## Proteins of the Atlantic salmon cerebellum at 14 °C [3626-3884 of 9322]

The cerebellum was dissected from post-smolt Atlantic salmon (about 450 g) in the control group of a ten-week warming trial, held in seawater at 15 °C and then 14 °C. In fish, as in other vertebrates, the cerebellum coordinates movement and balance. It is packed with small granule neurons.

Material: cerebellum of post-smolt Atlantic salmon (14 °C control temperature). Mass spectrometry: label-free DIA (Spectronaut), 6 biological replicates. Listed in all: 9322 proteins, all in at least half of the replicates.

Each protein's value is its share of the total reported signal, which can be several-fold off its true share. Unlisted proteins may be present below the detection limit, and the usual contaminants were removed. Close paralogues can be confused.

rank	gene	description	amount (ppm)	seen in
3626	LOC106591814	Ryanodine receptor 2-like isoform X1	23	6/6
3627	LOC106611339	Pancreatic secretory granule membrane major glycoprotein GP2-like isoform X1	23	4/6
3628	LOC106568371	Contactin-associated protein-like 4	23	6/6
3629	LOC106578745	Nidogen-1-like isoform X1	23	6/6
3630	SMU1	WD40 repeat-containing protein SMU1	23	6/6
3631	ANR46	Ankyrin repeat domain-containing protein 46	23	6/6
3632	LOC106600683	ribose-5-phosphate isomerase	23	6/6
3633	LOC106566770	Hexosyltransferase	23	6/6
3634	LOC106577097	Heterogeneous nuclear ribonucleoprotein L-like isoform X1	23	5/6
3635	opa3	Optic atrophy 3 protein	23	6/6
3636	kndc1	Protein very KIND isoform X1	23	6/6
3637	LOC106577794	Apoptotic chromatin condensation inducer in the nucleus-like isoform X1	23	6/6
3638	LOC106569659	Microtubule-associated protein 6 homolog	23	6/6
3639	LOC106613800	Transducin-like enhancer protein 4 isoform X1	23	6/6
3640	LOC106583321	RNA-binding protein Musashi homolog 1-like isoform X1	23	6/6
3641	LOC106584436	Methyl-CpG-binding domain protein 3-like isoform X1	23	6/6
3642	LOC106601739	Luc7-like protein 3	23	6/6
3643	LOC106561943	Protein kinase C and casein kinase II substrate protein 3-like	23	6/6
3644	vps51	Vacuolar protein sorting-associated protein 51 homolog	23	6/6
3645	LOC106585492	RNA-binding protein Musashi homolog 1 isoform X1	23	6/6
3646	LOC106586788	Amine oxidase	23	6/6
3647	CWC15	CWC15 homolog	23	6/6
3648	LOC106593819	Smith-Magenis syndrome chromosomal region candidate gene 8 protein-like	23	6/6
3649	MLRN	Myosin regulatory light chain 2, smooth muscle isoform	23	6/6
3650	nagk	N-acetyl-D-glucosamine kinase	23	6/6
3651	LOC106572443	Synaptophysin-like isoform X1	23	6/6
3652	LOC106588160	26S proteasome non-ATPase regulatory subunit 4	22	6/6
3653	MSRB2	Peptide-methionine (R)-S-oxide reductase	22	6/6
3654	LOC106566824	Protein-L-isoaspartate O-methyltransferase domain-containing protein 2-like isoform X1	22	6/6
3655	LOC106578510	Uncharacterized protein palmdb isoform X1	22	6/6
3656	LOC106588805	Chondroitin sulfate proteoglycan 5-like isoform X1	22	6/6
3657	LOC106575257	Glycerol-3-phosphate dehydrogenase	22	6/6
3658	LOC106592068	Vacuolar protein sorting-associated protein 16 homolog	22	6/6
3659	mrps10	28S ribosomal protein S10, mitochondrial	22	6/6
3660	RD23A	UV excision repair protein RAD23	22	6/6
3661	amdhd2	N-acetylglucosamine-6-phosphate deacetylase	22	6/6
3662	LOC106592975	Histone-arginine methyltransferase CARM1	22	6/6
3663	LOC106581193	Ras-related protein Rab-34-like isoform X1	22	3/6
3664	LOC106567261	F-box only protein 6-like isoform X1	22	6/6
3665	LOC106568891	Uncharacterized protein isoform X1	22	6/6
3666	LOC106566775	Aminomethyltransferase	22	6/6
3667	LOC106584443	CUGBP Elav-like family member 5 isoform X1	22	6/6
3668	renbp	N-acylglucosamine 2-epimerase	22	6/6
3669	LOC106605518	Phosphatidylinositide phosphatase SAC1-A-like	22	6/6
3670	afg3l2	AFG3-like protein 2	22	6/6
3671	LOC106569594	Purine nucleoside phosphorylase	22	6/6
3672	LOC106590151	39S ribosomal protein L15, mitochondrial	22	6/6
3673	LOC106586230	Neurabin-1-like isoform X1	22	6/6
3674	LOC106607831	EH domain-containing protein 3 isoform X1	22	6/6
3675	LOC106566976	Plexin-B1-like	22	6/6
3676	LOC106588694	tRNA (cytosine(34)-C(5))-methyltransferase	22	6/6
3677	LOC100194670	Aflatoxin B1 aldehyde reductase member 2	22	6/6
3678	ARP3	Actin-related protein 3	22	6/6
3679	LOC106563226	Bromodomain-containing protein 3-like isoform X1	22	6/6
3680	SAE1	SUMO-activating enzyme subunit 1	22	6/6
3681	LOC106569088	Transporter	22	6/6
3682	LOC106582892	Sodium/hydrogen exchanger	22	6/6
3683	pmge	Bisphosphoglycerate mutase isoform X1	22	6/6
3684	ERF3B	Eukaryotic peptide chain release factor GTP-binding subunit ERF3B	22	6/6
3685	LOC106610208	Methylmalonic aciduria type A homolog, mitochondrial-like	22	6/6
3686	LOC106567092	Ganglioside-induced differentiation-associated protein 1-like 1	22	6/6
3687	TPC6B	Trafficking protein particle complex subunit 6B	22	6/6
3688	HSD17B8	Estradiol 17-beta-dehydrogenase 8	22	6/6
3689	LOC106606313	Myosin-11-like	22	6/6
3690	LOC106602157	Sodium/potassium-transporting ATPase subunit alpha	22	6/6
3691	LOC106570862	Carnitine O-acetyltransferase-like	22	6/6
3692	chordc1	Cysteine and histidine-rich domain-containing protein 1 isoform X1	22	6/6
3693	LOC106584529	Voltage-dependent calcium channel subunit alpha-2/delta-4-like	22	4/6
3694	LOC100286412	Laminin subunit beta-1	22	6/6
3695	LOC106600878	Protein FAM171A2-like	22	6/6
3696	LOC106596081	Glutamate receptor 2-like	22	6/6
3697	LOC106582132	ATP-dependent (S)-NAD(P)H-hydrate dehydratase	22	6/6
3698	LOC106607264	C-type mannose receptor 2-like	22	5/6
3699	ap2s1	AP complex subunit sigma	22	6/6
3700	nelfa	Negative elongation factor A	22	6/6
3701	ubl4aa	Ubiquitin-like protein 4A-A	22	6/6
3702	LOC106571011	Ethanolaminephosphotransferase 1-like	22	6/6
3703	LOC106573875	Dipeptidyl peptidase 9-like isoform X1	22	6/6
3704	LOC106603606	Sodium/potassium-transporting ATPase subunit beta	22	6/6
3705	PRVU	Parvalbumin	22	3/6
3706	TTC15	Tetratricopeptide repeat protein 15	22	6/6
3707	ermn	Ermin	22	6/6
3708	LOC106581121	Uncharacterized protein isoform X1	22	6/6
3709	LOC106584048	UPF0690 protein C1orf52 homolog	22	6/6
3710	gnai2	Guanine nucleotide-binding protein G(I) subunit alpha-2 isoform X1	22	6/6
3711	LOC106609785	Nuclear-interacting partner of ALK-like	22	6/6
3712	LOC106560824	Enhancer of mRNA-decapping protein 4	22	6/6
3713	LOC106585515	RasGAP-activating-like protein 1 isoform X1	22	5/6
3714	LOC106569506	Golgi reassembly-stacking protein 2-like isoform X1	22	6/6
3715	LOC106602191	phosphatidylinositol-3-phosphatase	22	6/6
3716	ATG5	Autophagy protein 5	22	6/6
3717	LOC106611338	Serine/threonine protein phosphatase 2A regulatory subunit	22	6/6
3718	mapre1	Microtubule-associated protein RP/EB family member 1	22	6/6
3719	LOC106583239	SWI/SNF complex subunit SMARCC2-like isoform X1	22	6/6
3720	LOC106565836	Succinate--CoA ligase	22	6/6
3721	LOC106574480	GTP-binding protein Di-Ras1-like	22	6/6
3722	LOC106585115	Nucleolysin TIA-1 isoform p40-like	22	6/6
3723	lrrc4c	Leucine-rich repeat-containing protein 4C	22	6/6
3724	LOC106574285	glutaminase	22	6/6
3725	LOC100196663	Adenosine kinase	22	6/6
3726	LOC106564826	Interferon regulatory factor 2-binding protein 2-B-like	22	6/6
3727	LOC106567130	Synaptotagmin-6-like isoform X1	22	6/6
3728	LOC100136404	Glutamate dehydrogenase	22	6/6
3729	LOC106604026	Neurobeachin-like	22	6/6
3730	PPA6	Lysophosphatidic acid phosphatase type 6	22	6/6
3731	LOC106561371	Bcl-2-like protein 13	22	6/6
3732	RAB18	Ras-related protein Rab-18	22	6/6
3733	hebp1	Heme-binding protein 1 isoform X1	22	6/6
3734	MOES	Moesin	22	6/6
3735	LOC106608236	SNW domain-containing protein 1	22	6/6
3736	LOC106567515	PDZ and LIM domain protein 4-like	22	6/6
3737	LOC106586955	Protein FAM126B-like	22	6/6
3738	LOC106567251	Rap1 GTPase-activating protein 1-like isoform X5	22	6/6
3739	LOC106566108	RNA helicase	22	6/6
3740	hook3	Protein Hook homolog 3	22	6/6
3741	RU2B	U2 small nuclear ribonucleoprotein B	22	6/6
3742	HN1L	HN1-like protein	22	6/6
3743	LOC106581334	non-specific serine/threonine protein kinase	22	6/6
3744	TYPX	Nucleoredoxin	22	6/6
3745	LOC106603369	Rho GTPase-activating protein 35-like	22	6/6
3746	RM21	39S ribosomal protein L21, mitochondrial	22	6/6
3747	LOC106588410	Uncharacterized protein	22	6/6
3748	LOC106584502	Protein phosphatase 1H-like	22	6/6
3749	LOC106571388	Golgi-associated PDZ and coiled-coil motif-containing protein-like isoform X1	22	6/6
3750	LOC106607585	Ezrin-like	22	6/6
3751	LOC106580918	Mitochondrial fission factor	22	6/6
3752	TYPH	Thymidine phosphorylase	22	6/6
3753	LOC100380720	F-actin-capping protein subunit alpha	22	6/6
3754	LOC106583752	ER membrane protein complex subunit 2	22	6/6
3755	htatsf1	HIV Tat-specific factor 1	22	6/6
3756	sirt5	NAD-dependent protein deacylase sirtuin-5, mitochondrial	22	6/6
3757	LOC100380782	Acyl-coenzyme A oxidase	22	6/6
3758	LOC106574554	Retinol dehydrogenase 7-like	22	6/6
3759	ppm1f	Protein phosphatase 1F	22	6/6
3760	LOC106561201	Metabotropic glutamate receptor 3	22	6/6
3761	LOC106584654	creatine kinase	22	6/6
3762	LOC106583942	Tumor suppressor candidate 5 homolog	22	6/6
3763	LOC106573189	Mitochondrial glutamate carrier 1-like isoform X1	22	6/6
3764	calub	Calumenin-B	22	6/6
3765	PQBP1	Polyglutamine-binding protein 1	22	6/6
3766	LOC106612856	NAD(+) hydrolase SARM1	22	6/6
3767	nckipsd	NCK-interacting protein with SH3 domain isoform X1	22	6/6
3768	LOC106561556	Testin	22	6/6
3769	LOC106600345	Heterogeneous nuclear ribonucleoprotein C-like isoform X1	22	6/6
3770	NKCC1a	Na/K/2Cl co-transporter	22	6/6
3771	LOC106568406	Superkiller viralicidic activity 2-like 2 isoform X1	22	6/6
3772	LOC106578255	H1 histone family member 0 like protein	22	6/6
3773	LOC106573877	DAZ-associated protein 1-like isoform X1	22	6/6
3774	LOC106579935	Aspartate beta-hydroxylase domain-containing protein 2-like	22	6/6
3775	SYLC	leucine--tRNA ligase	22	6/6
3776	LOC106611539	LIM and calponin homology domains-containing protein 1-like isoform X1	22	6/6
3777	LOC106560588	Histidine-rich glycoprotein-like	22	6/6
3778	G3BP2	Ras GTPase-activating protein-binding protein 1	22	6/6
3779	LOC106585643	Beta-2-glycoprotein 1	22	6/6
3780	LOC106575823	Microtubule-associated protein	22	6/6
3781	LOC106612708	Spectrin beta chain, non-erythrocytic 4-like isoform X1	22	6/6
3782	LOC106574075	Nuclear factor 1	22	6/6
3783	LOC106589391	Xaa-Pro aminopeptidase 1-like	22	6/6
3784	ganab	Neutral alpha-glucosidase AB isoform X1	22	6/6
3785	LOC106560901	vesicle-fusing ATPase	21	6/6
3786	LOC106606079	Protein 4.1-like	21	6/6
3787	fuca1	Alpha-L-fucosidase	21	6/6
3788	chmp1a	Charged multivesicular body protein 1a	21	6/6
3789	MCCA	Methylcrotonoyl-CoA carboxylase subunit alpha, mitochondrial	21	6/6
3790	LOC106580492	AP-3 complex subunit mu-2-like isoform X1	21	6/6
3791	RFC2	Replication factor C subunit 2	21	6/6
3792	LOC106605010	Phosphatase and actin regulator 4	21	6/6
3793	EXOS4	Exosome complex exonuclease RRP41	21	6/6
3794	CHMP5	Charged multivesicular body protein 5	21	6/6
3795	LOC106583354	Calsyntenin-3-like	21	6/6
3796	LOC106577039	BRISC complex subunit Abro1-like isoform X1	21	6/6
3797	LOC106583945	Myc-associated zinc finger protein-like	21	6/6
3798	LOC106579296	Rho GTPase-activating protein 44-like isoform X1	21	6/6
3799	LOC106604253	UDP-N-acetylglucosamine--peptide N-acetylglucosaminyltransferase 110 kDa subunit	21	6/6
3800	LOC106609959	peptidylprolyl isomerase	21	6/6
3801	LOC106593747	Protein kinase C alpha type-like	21	6/6
3802	ccdc28a	Coiled-coil domain-containing protein 28A	21	6/6
3803	LOC106573090	Collagen alpha-1(XIV) chain-like	21	5/6
3804	LOC106601624	Protein LBH	21	6/6
3805	LOC106581123	SH3 domain-binding glutamic acid-rich protein-like isoform X1	21	6/6
3806	LOC106569799	WD repeat-containing protein 48	21	6/6
3807	LOC106603930	Rabankyrin-5-like isoform X1	21	6/6
3808	LOC106567877	Phospholipase	21	6/6
3809	LOC106587472	Nuclear pore complex protein Nup133-like	21	6/6
3810	zdhhc17	Palmitoyltransferase	21	6/6
3811	LOC106590251	protein disulfide-isomerase	21	6/6
3812	LOC106601408	Neuronal pentraxin-1-like	21	6/6
3813	LOC106566439	NSFL1 cofactor p47	21	6/6
3814	LOC106604139	Matrin-3-like	21	6/6
3815	LOC106588405	E3 ubiquitin/ISG15 ligase TRIM25-like	21	6/6
3816	LOC106584040	Tetratricopeptide repeat protein 4-like	21	6/6
3817	sympk	Symplekin	21	6/6
3818	LOC106598901	15 kDa selenoprotein-like	21	6/6
3819	LOC106579842	AP2-associated protein kinase 1-like isoform X1	21	6/6
3820	LOC106583364	Transketolase-like	21	6/6
3821	LOC106580774	Tubulin-specific chaperone cofactor E-like protein isoform X1	21	6/6
3822	LOC106602960	Ras-related protein Rab-39B-like	21	6/6
3823	SPF30	Survival of motor neuron-related-splicing factor 30	21	6/6
3824	ENO3	Beta-enolase	21	6/6
3825	spag7	Sperm-associated antigen 7 homolog	21	6/6
3826	COPB	Coatomer subunit beta	21	6/6
3827	LOC106570460	Collagen alpha-2(I) chain isoform X1	21	6/6
3828	LOC106571738	1-phosphatidylinositol 4,5-bisphosphate phosphodiesterase beta-1-like	21	6/6
3829	LOC106561063	Switch-associated protein 70-like isoform X1	21	6/6
3830	LOC106573071	Lamina-associated polypeptide 2, isoform beta-like	21	6/6
3831	4F2	4F2 cell-surface antigen heavy chain	21	6/6
3832	LOC106582298	Ankyrin repeat and MYND domain-containing protein 2-like	21	6/6
3833	DCTN5	Dynactin subunit 5	21	6/6
3834	LOC106561385	Tetraspanin-9-like isoform X1	21	6/6
3835	fech	Ferrochelatase	21	6/6
3836	rmdn3	Regulator of microtubule dynamics protein 3	21	6/6
3837	LOC106583951	Malic enzyme	21	6/6
3838	LSM2	U6 snRNA-associated Sm-like protein LSm2	21	6/6
3839	LOC106613619	WD repeat-containing protein 18	21	6/6
3840	LOC106578897	Lethal(2) giant larvae protein homolog 2-like	21	6/6
3841	LOC106608114	Platelet-activating factor acetylhydrolase	21	6/6
3842	LOC106566761	IQ motif and SEC7 domain-containing protein 1-like isoform X1	21	6/6
3843	LOC106561757	Sulfide:quinone oxidoreductase, mitochondrial-like isoform X1	21	6/6
3844	LOC106563526	Transmembrane protein 178B-like	21	6/6
3845	LOC106563484	Guanine nucleotide-binding protein subunit gamma	21	6/6
3846	LOC106570193	Rho guanine nucleotide exchange factor 2-like isoform X1	21	6/6
3847	fry	Protein furry homolog isoform X1	21	6/6
3848	LOC106611206	Sec1 family domain-containing protein 1-like	21	6/6
3849	cssa25h2orf47	M-AAA protease-interacting protein 1, mitochondrial	21	6/6
3850	tsc22d1	TSC22 domain family protein 1 isoform X1	21	6/6
3851	LOC106564921	Regulatory-associated protein of mTOR-like isoform X1	21	6/6
3852	LOC106608644	DENN domain-containing protein 4C-like isoform X1	21	6/6
3853	LOC106562715	Lamin-L(III)-like isoform X2	21	6/6
3854	LOC106572991	selenide, water dikinase	21	6/6
3855	LOC106562638	ATP-dependent Clp protease ATP-binding subunit clpX-like, mitochondrial	21	6/6
3856	DHRS4	Dehydrogenase/reductase SDR family member 4	21	6/6
3857	LOC100196171	All-trans-retinol 13,14-reductase	21	6/6
3858	ATG3	Ubiquitin-like-conjugating enzyme ATG3	21	6/6
3859	LOC106592473	Serine/threonine-protein kinase DCLK2-like	21	6/6
3860	LOC106602025	Epsin-3-like	21	6/6
3861	LOC106599379	Transporter	21	6/6
3862	LOC106561749	Homer protein homolog 2-like	21	6/6
3863	LOC106580258	DENN domain-containing protein 4B-like isoform X1	21	6/6
3864	LOC106611620	Nucleophosmin	21	6/6
3865	COMDA	COMM domain-containing protein 10	21	6/6
3866	ppl	Periplakin	21	5/6
3867	LOC106604348	Glutamate receptor 1-like	21	6/6
3868	CNN2	Calponin	21	6/6
3869	LOC100136429	Very low-density lipoprotein receptor isoform X1	21	6/6
3870	LOC106587490	60S acidic ribosomal protein P2	21	6/6
3871	LOC106569582	Succinate dehydrogenase cytochrome b560 subunit, mitochondrial	21	6/6
3872	LOC106576473	Eukaryotic translation initiation factor 4 gamma 1-like	21	6/6
3873	PFD3	Prefoldin subunit 3	21	6/6
3874	LOC106609435	UPF0577 protein KIAA1324-like	21	6/6
3875	decr2	Peroxisomal 2,4-dienoyl-CoA reductase [(3E)-enoyl-CoA-producing]	21	6/6
3876	LOC106570867	Stromal cell-derived factor 2-like	21	6/6
3877	LOC106578267	E3 ubiquitin protein ligase	21	6/6
3878	LOC106561981	CKLF-like MARVEL transmembrane domain-containing protein 4 isoform X1	21	6/6
3879	LOC106609359	Gelsolin	21	6/6
3880	LOC106563575	Palmitoyltransferase	21	6/6
3881	LOC100380721	Mitofusin-1 isoform X1	21	6/6
3882	LOC106594513	SH3 and multiple ankyrin repeat domains protein 1-like	21	6/6
3883	LOC106610886	Cytosolic 5'-nucleotidase 1A-like isoform X1	21	6/6
3884	hypk	Huntingtin-interacting protein K	21	5/6